== Amidophosphoribosyltransferase (OSJNBb0008G24.26), Oryza sativa [Q8RUM9] ==

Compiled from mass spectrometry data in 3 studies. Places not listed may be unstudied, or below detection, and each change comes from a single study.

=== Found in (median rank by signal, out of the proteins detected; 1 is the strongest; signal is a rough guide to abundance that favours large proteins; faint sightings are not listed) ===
  seed [no. 2900 of 6000 (1 study)]
  leaf [no. 3900 of 7800 (3 studies, 1600 to 4800)]

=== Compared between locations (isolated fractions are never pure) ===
  seed vs leaf — Oryza sativa — 2.4× lower (n=3)